RHTO_01872, GATA transcription factor in Rhodotorula toruloides

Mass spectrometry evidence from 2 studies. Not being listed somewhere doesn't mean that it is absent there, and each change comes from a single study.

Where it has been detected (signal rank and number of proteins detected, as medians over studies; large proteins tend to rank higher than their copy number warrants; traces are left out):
- cultured cells; no. 1400 of 2600 (2 studies, 1200 to 1500)

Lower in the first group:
- Rhodotorula toruloides cells grown on xylose in batch bioreactors; 120 h stationary phase vs 48 h exponential phase: 1.5x (n=3)
- Rhodotorula toruloides cells grown on xylose in batch bioreactors; 168 h late stationary phase vs 48 h exponential phase: 1.7x (n=3)